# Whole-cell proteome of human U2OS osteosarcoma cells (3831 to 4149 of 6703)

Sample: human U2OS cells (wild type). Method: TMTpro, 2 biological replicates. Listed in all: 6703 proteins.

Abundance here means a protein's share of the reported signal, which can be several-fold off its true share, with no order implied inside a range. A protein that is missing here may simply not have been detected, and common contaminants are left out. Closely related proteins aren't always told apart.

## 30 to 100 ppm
Gene name	Protein
ABR	Active breakpoint cluster region-related protein
ACOT13	Acyl-coenzyme A thioesterase 13
ACTR5	Actin-related protein 5
ACTR8	Actin-related protein 8
AGFG1	Arf-GAP domain and FG repeat-containing protein 1
AGPAT4	1-acyl-sn-glycerol-3-phosphate acyltransferase delta
AKAP17A	A-kinase anchor protein 17A
AKT1	RAC-alpha serine/threonine-protein kinase
AMBRA1	Activating molecule in BECN1-regulated autophagy protein 1
ANKRD44	Serine/threonine-protein phosphatase 6 regulatory ankyrin repeat subunit B
AP3S1	AP-3 complex subunit sigma-1
APIP	Methylthioribulose-1-phosphate dehydratase
ARAF	Serine/threonine-protein kinase A-Raf
ARHGEF10L	Rho guanine nucleotide exchange factor 10-like protein
ARID1B	AT-rich interactive domain-containing protein 1B
ARID4A	AT-rich interactive domain-containing protein 4A
ARL6IP1	ADP-ribosylation factor-like protein 6-interacting protein 1
ASAH1	Acid ceramidase
ATP13A3	Polyamine-transporting ATPase 13A3
ATXN3	Ataxin-3
AVL9	Late secretory pathway protein AVL9 homolog
BAZ2A	Bromodomain adjacent to zinc finger domain protein 2A
BCAR1	Breast cancer anti-estrogen resistance protein 1
BCKDHA	2-oxoisovalerate dehydrogenase subunit alpha, mitochondrial
BPHL	Serine hydrolase BPHL
BRCC3	Lys-63-specific deubiquitinase BRCC36
BRD8	Bromodomain-containing protein 8
BUD31	Protein BUD31 homolog
C11orf98	Uncharacterized protein C11orf98
C19orf53	Leydig cell tumor 10 kDa protein homolog
CACNA2D1	Voltage-dependent calcium channel subunit alpha-2/delta-1
CACUL1	CDK2-associated and cullin domain-containing protein 1
CCDC12	Coiled-coil domain-containing protein 12
CCM2	Cerebral cavernous malformations 2 protein
CDC42EP1	Cdc42 effector protein 1
CDC45	Cell division control protein 45 homolog
CDCA8	Borealin
CELF1	CUGBP Elav-like family member 1
CEP55	Centrosomal protein of 55 kDa
CERT1	Ceramide transfer protein
CHAC2	Glutathione-specific gamma-glutamylcyclotransferase 2
CHD6	Chromodomain-helicase-DNA-binding protein 6
CHMP2B	Charged multivesicular body protein 2b
CLK3	Dual specificity protein kinase CLK3
CNOT7	CCR4-NOT transcription complex subunit 7
COA3	Cytochrome c oxidase assembly factor 3 homolog, mitochondrial
COX6B1	Cytochrome c oxidase subunit 6B1
COX7C	Cytochrome c oxidase subunit 7C, mitochondrial
CRTC2	CREB-regulated transcription coactivator 2
CUL9	Cullin-9
DAD1	Dolichyl-diphosphooligosaccharide--protein glycosyltransferase subunit DAD1
DBR1	Lariat debranching enzyme
DCUN1D5	DCN1-like protein 5
DES	Desmin
DGLUCY	D-glutamate cyclase, mitochondrial
DHODH	Dihydroorotate dehydrogenase (quinone), mitochondrial
DNMT3A	DNA (cytosine-5)-methyltransferase 3A
DOCK6	Dedicator of cytokinesis protein 6
DOK1	Docking protein 1
DPH6	Diphthine--ammonia ligase
DPP7	Dipeptidyl peptidase 2
DR1	Protein Dr1
DUS3L	tRNA-dihydrouridine(47) synthase [NAD(P)(+)]-like
EIF4E2	Eukaryotic translation initiation factor 4E type 2
ELOVL1	Very long chain fatty acid elongase 1
ELP4	Elongator complex protein 4
EMSY	BRCA2-interacting transcriptional repressor EMSY
ERMP1	Endoplasmic reticulum metallopeptidase 1
EZHIP	EZH inhibitory protein
FBH1	F-box DNA helicase 1
FBXO30	F-box only protein 30
FBXW11	F-box/WD repeat-containing protein 11
FER	Tyrosine-protein kinase Fer
FEZ2	Fasciculation and elongation protein zeta-2
FKBP2	Peptidyl-prolyl cis-trans isomerase FKBP2
FMNL1	Formin-like protein 1
FRA10AC1	Protein FRA10AC1
FSD1	Fibronectin type III and SPRY domain-containing protein 1
FTH1	Ferritin heavy chain
FUNDC2	FUN14 domain-containing protein 2
FUT8	Alpha-(1,6)-fucosyltransferase
FXN	Frataxin, mitochondrial
FXR2	RNA-binding protein FXR2
GAS6	Growth arrest-specific protein 6
GATD3B	Putative glutamine amidotransferase-like class 1 domain-containing protein 3B, mitochondrial
GDAP1	Ganglioside-induced differentiation-associated protein 1
GGA2	ADP-ribosylation factor-binding protein GGA2
GIT2	ARF GTPase-activating protein GIT2
GNA11	Guanine nucleotide-binding protein subunit alpha-11
GOLM1	Golgi membrane protein 1
GOSR2	Golgi SNAP receptor complex member 2
GPR89B	Golgi pH regulator B
GTF2A1	Transcription initiation factor IIA subunit 1
GTF2H4	General transcription factor IIH subunit 4
GUSB	Beta-glucuronidase
HDHD5	Haloacid dehalogenase-like hydrolase domain-containing 5
HELLS	Lymphoid-specific helicase
HMGN1	Non-histone chromosomal protein HMG-14
HMGN5	High mobility group nucleosome-binding domain-containing protein 5
HOMER3	Homer protein homolog 3
HOOK2	Protein Hook homolog 2
HS2ST1	Heparan sulfate 2-O-sulfotransferase 1
HYCC1	Hyccin
HYPK	Huntingtin-interacting protein K
INTS14	Integrator complex subunit 14
INTS9	Integrator complex subunit 9
ISCA2	Iron-sulfur cluster assembly 2 homolog, mitochondrial
ISG15	Ubiquitin-like protein ISG15
ISY1	Pre-mRNA-splicing factor ISY1 homolog
ITGA2	Integrin alpha-2
JUN	Transcription factor Jun
KAT7	Histone acetyltransferase KAT7
KAT8	Histone acetyltransferase KAT8
KATNAL1	Katanin p60 ATPase-containing subunit A-like 1
KDM5C	Lysine-specific demethylase 5C
KIAA1143	Uncharacterized protein KIAA1143
KIFAP3	Kinesin-associated protein 3
KMT2C	Histone-lysine N-methyltransferase 2C
KMT2D	Histone-lysine N-methyltransferase 2D
KNSTRN	Small kinetochore-associated protein
L3MBTL3	Lethal(3)malignant brain tumor-like protein 3
LAMA5	Laminin subunit alpha-5
LCMT2	tRNA wybutosine-synthesizing protein 4
LGALS8	Galectin-8
LIN7C	Protein lin-7 homolog C
LPCAT4	Lysophospholipid acyltransferase LPCAT4
LPIN2	Phosphatidate phosphatase LPIN2
LRRC8C	Volume-regulated anion channel subunit LRRC8C
LSM14A	Protein LSM14 homolog A
LSM8	U6 snRNA-associated Sm-like protein LSm8
MADD	MAP kinase-activating death domain protein
MAGED1	Melanoma-associated antigen D1
MAP2	Microtubule-associated protein 2
MAP2K3	Dual specificity mitogen-activated protein kinase kinase 3
MAP3K4	Mitogen-activated protein kinase kinase kinase 4
MAP4K3	Mitogen-activated protein kinase kinase kinase kinase 3
MAP7D1	MAP7 domain-containing protein 1
MARCHF5	E3 ubiquitin-protein ligase MARCHF5
MBD2	Methyl-CpG-binding domain protein 2
MCEE	Methylmalonyl-CoA epimerase, mitochondrial
MEAK7	MTOR-associated protein MEAK7
MEMO1	Protein MEMO1
METTL26	Methyltransferase-like 26
MIEN1	Migration and invasion enhancer 1
MIER1	Mesoderm induction early response protein 1
MLST8	Target of rapamycin complex subunit LST8
MORF4L2	Mortality factor 4-like protein 2
MPP7	MAGUK p55 subfamily member 7
MRPL30	Large ribosomal subunit protein uL30m
MRPS12	Small ribosomal subunit protein uS12m
MSI1	RNA-binding protein Musashi homolog 1
MT2A	Metallothionein-2
MTERF3	Transcription termination factor 3, mitochondrial
MTMR14	Phosphatidylinositol-3,5-bisphosphate 3-phosphatase MTMR14
MTX2	Metaxin-2
MYCBP	c-Myc-binding protein
NCOA5	Nuclear receptor coactivator 5
NDUFAF5	Arginine-hydroxylase NDUFAF5, mitochondrial
NDUFB10	NADH dehydrogenase [ubiquinone] 1 beta subcomplex subunit 10
NDUFB11	NADH dehydrogenase [ubiquinone] 1 beta subcomplex subunit 11, mitochondrial
NDUFB5	NADH dehydrogenase [ubiquinone] 1 beta subcomplex subunit 5, mitochondrial
NDUFB7	NADH dehydrogenase [ubiquinone] 1 beta subcomplex subunit 7
NECTIN1	Nectin-1
NECTIN2	Nectin-2
NFATC2IP	NFATC2-interacting protein
NFYC	Nuclear transcription factor Y subunit gamma
NHEJ1	Non-homologous end-joining factor 1
NMT2	Glycylpeptide N-tetradecanoyltransferase 2
NPM3	Nucleoplasmin-3
NSRP1	Nuclear speckle splicing regulatory protein 1
NUSAP1	Nucleolar and spindle-associated protein 1
OAS3	2'-5'-oligoadenylate synthase 3
OTULIN	Ubiquitin thioesterase otulin
PACS1	Phosphofurin acidic cluster sorting protein 1
PATJ	InaD-like protein
PAWR	PRKC apoptosis WT1 regulator protein
PCBP4	Poly(rC)-binding protein 4
PCCA	Propionyl-CoA carboxylase alpha chain, mitochondrial
PCGF5	Polycomb group RING finger protein 5
PCYT2	Ethanolamine-phosphate cytidylyltransferase
PHLDB2	Pleckstrin homology-like domain family B member 2
PI4KB	Phosphatidylinositol 4-kinase beta
PIGO	GPI ethanolamine phosphate transferase 3, catalytic subunit
PIKFYVE	1-phosphatidylinositol 3-phosphate 5-kinase
PKP4	Plakophilin-4
PLBD2	Putative phospholipase B-like 2
PLEKHF2	Pleckstrin homology domain-containing family F member 2
PMF1	Polyamine-modulated factor 1
POLB	DNA polymerase beta
POLE2	DNA polymerase epsilon subunit 2
POLE4	DNA polymerase epsilon subunit 4
POLR1D	DNA-directed RNA polymerases I and III subunit RPAC2
POLR2H	DNA-directed RNA polymerases I, II, and III subunit RPABC3
POLR2I	DNA-directed RNA polymerase II subunit RPB9
POMP	Proteasome maturation protein
PPIP5K2	Inositol hexakisphosphate and diphosphoinositol-pentakisphosphate kinase 2
PPP1R2	Protein phosphatase inhibitor 2
PPP2R5A	Serine/threonine-protein phosphatase 2A 56 kDa regulatory subunit alpha isoform
PTPN9	Tyrosine-protein phosphatase non-receptor type 9
PTPRK	Receptor-type tyrosine-protein phosphatase kappa
PTPRQ	Phosphatidylinositol phosphatase PTPRQ
RAB39B	Ras-related protein Rab-39B
RAB3IP	Rab-3A-interacting protein
RABEP2	Rab GTPase-binding effector protein 2
RAD23A	UV excision repair protein RAD23 homolog A
RALB	Ras-related protein Ral-B
RARS2	Probable arginine--tRNA ligase, mitochondrial
RBBP7	Histone-binding protein RBBP7
RBM5	RNA-binding protein 5
RCOR3	REST corepressor 3
RIOK3	Serine/threonine-protein kinase RIO3
RNPS1	RNA-binding protein with serine-rich domain 1
ROBO1	Roundabout homolog 1
RPP25L	Ribonuclease P protein subunit p25-like protein
RPS6KB1	Ribosomal protein S6 kinase beta-1
RPUSD2	Pseudouridylate synthase RPUSD2
RPUSD3	Mitochondrial mRNA pseudouridine synthase RPUSD3
RSPRY1	RING finger and SPRY domain-containing protein 1
RXRB	Retinoic acid receptor RXR-beta
SAP130	Histone deacetylase complex subunit SAP130
SCAMP1	Secretory carrier-associated membrane protein 1
SCAMP3	Secretory carrier-associated membrane protein 3
SCAP	Sterol regulatory element-binding protein cleavage-activating protein
SCRN3	Secernin-3
SDC1	Syndecan-1
SDC2	Syndecan-2
SDHC	Succinate dehydrogenase cytochrome b560 subunit, mitochondrial
SEC11C	Signal peptidase complex catalytic subunit SEC11C
SEPTIN3	Neuronal-specific septin-3
SEPTIN5	Septin-5
SERINC1	Serine incorporator 1
SF3B4	Splicing factor 3B subunit 4
SGPP1	Sphingosine-1-phosphate phosphatase 1
SHOC2	Leucine-rich repeat protein SHOC-2
SIN3B	Paired amphipathic helix protein Sin3b
SLC25A15	Mitochondrial ornithine transporter 1
SLC30A5	Proton-coupled zinc antiporter SLC30A5
SLC35A4	SLC35A4 upstream open reading frame protein
SLC39A1	Zinc transporter ZIP1
SLC44A1	Choline transporter-like protein 1
SLMAP	Sarcolemmal membrane-associated protein
SMAP2	Stromal membrane-associated protein 2
SMARCD1	SWI/SNF-related matrix-associated actin-dependent regulator of chromatin subfamily D member 1
SMIM12	Small integral membrane protein 12
SMYD2	N-lysine methyltransferase SMYD2
SNRNP27	U4/U6.U5 small nuclear ribonucleoprotein 27 kDa protein
SNX11	Sorting nexin-11
SNX18	Sorting nexin-18
SOAT1	Sterol O-acyltransferase 1
SPOCD1	SPOC domain-containing protein 1
SRXN1	Sulfiredoxin-1
SSR4	Translocon-associated protein subunit delta
STK3	Serine/threonine-protein kinase 3
STX3	Syntaxin-3
TAX1BP3	Tax1-binding protein 3
TBC1D7	TBC1 domain family member 7
TENT4B	Terminal nucleotidyltransferase 4B
THNSL1	Threonine synthase-like 1
TIMM10	Mitochondrial import inner membrane translocase subunit Tim10
TMBIM6	Bax inhibitor 1
TMEM263	Transmembrane protein 263
TMEM30A	Cell cycle control protein 50A
TNRC6B	Trinucleotide repeat-containing gene 6B protein
TNS1	Tensin-1
TOM1L2	TOM1-like protein 2
TOP3B	DNA topoisomerase 3-beta-1
TOR1AIP2	Torsin-1A-interacting protein 2
TOR2A	Torsin-2A
TOR3A	Torsin-3A
TP53BP2	Apoptosis-stimulating of p53 protein 2
TRABD	TraB domain-containing protein
TRAPPC2B	Trafficking protein particle complex subunit 2B
TRIM27	Zinc finger protein RFP
TRIM4	E3 ubiquitin-protein ligase TRIM4
TRIM47	E3 ubiquitin-protein ligase TRIM47
TRIM62	E3 ubiquitin-protein ligase TRIM62
TRNAU1AP	tRNA selenocysteine 1-associated protein 1
TRPS1	Zinc finger transcription factor Trps1
TTPAL	Alpha-tocopherol transfer protein-like
TUBB3	Tubulin beta-3 chain
TUBGCP6	Gamma-tubulin complex component 6
TUT1	Speckle targeted PIP5K1A-regulated poly(A) polymerase
TXNRD2	Thioredoxin reductase 2, mitochondrial
UBE2E1	Ubiquitin-conjugating enzyme E2 E1
UBE2E2	Ubiquitin-conjugating enzyme E2 E2
UBE2J1	Ubiquitin-conjugating enzyme E2 J1
UBE2V2	Ubiquitin-conjugating enzyme E2 variant 2
UBE3C	Ubiquitin-protein ligase E3C
UBL4A	Ubiquitin-like protein 4A
UBQLN1	Ubiquilin-1
UBXN2B	UBX domain-containing protein 2B
UIMC1	BRCA1-A complex subunit RAP80
USP22	Ubiquitin carboxyl-terminal hydrolase 22
VAV3	Guanine nucleotide exchange factor VAV3
VKORC1	Vitamin K epoxide reductase complex subunit 1
VMA22	Vacuolar ATPase assembly protein VMA22
VPS13B	Intermembrane lipid transfer protein VPS13B
VPS13D	Intermembrane lipid transfer protein VPS13D
VPS52	Vacuolar protein sorting-associated protein 52 homolog
VPS8	Vacuolar protein sorting-associated protein 8 homolog
WASHC2A	WASH complex subunit 2A
WASHC2C	WASH complex subunit 2C
WDR4	tRNA (guanine-N(7)-)-methyltransferase non-catalytic subunit WDR4
WDR41	WD repeat-containing protein 41
WDR55	WD repeat-containing protein 55
WDR74	WD repeat-containing protein 74
WDR89	WD repeat-containing protein 89
WIPF2	WAS/WASL-interacting protein family member 2
WRAP53	Telomerase Cajal body protein 1
WRNIP1	ATPase WRNIP1
WTAP	Pre-mRNA-splicing regulator WTAP
YY1	Transcriptional repressor protein YY1
ZC3H13	Zinc finger CCCH domain-containing protein 13
ZC3H7A	Zinc finger CCCH domain-containing protein 7A
ZDHHC6	Palmitoyltransferase ZDHHC6
ZGPAT	Zinc finger CCCH-type with G patch domain-containing protein
ZHX1	Zinc fingers and homeoboxes protein 1
ZNF281	Zinc finger protein 281
ZNF654	Zinc finger protein 654